== Mus musculus Rbm46 (Probable RNA-binding protein 46) ==

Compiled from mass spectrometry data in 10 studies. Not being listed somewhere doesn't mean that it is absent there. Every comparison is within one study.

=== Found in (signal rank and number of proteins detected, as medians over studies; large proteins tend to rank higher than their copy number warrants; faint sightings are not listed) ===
- spermatocytes; no. 1500 of 7000 (1 study)
- round spermatids; no. 1800 of 6100 (2 studies, 1500 to 2000)
- spermatogonia; no. 1900 of 5900 (2 studies, 1600 to 2300)
- testis; no. 2200 of 7200 (5 studies, 1500 to 3000)

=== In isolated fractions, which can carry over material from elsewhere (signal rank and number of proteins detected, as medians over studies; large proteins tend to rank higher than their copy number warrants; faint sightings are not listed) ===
- pachytene/diplotene/diakinesis spermatocytes, chromatin; no. 440 of 2000 (1 study)

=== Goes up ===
- early pachytene vs zygotene spermatocytes — sorted male germ cells from mouse testis — 1.8x (n=3)
- Mov10l1 conditional knockout vs littermate control — testes of adult mice — 1.6x (n=5)

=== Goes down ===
- monocytic MDSC vs TAM — purified monocytic myeloid-derived suppressor cells differentiated ex vivo from bone marrow of C57BL/6 mice vs ex vivo differentiated bone marrow-derived myeloid cells of C57BL/6 mice cultured in B16F0-MCSF conditioned medium — 15x (n=3)
- round spermatids vs late diplotene spermatocytes — sorted male germ cells from mouse testis — 1.8x (n=3)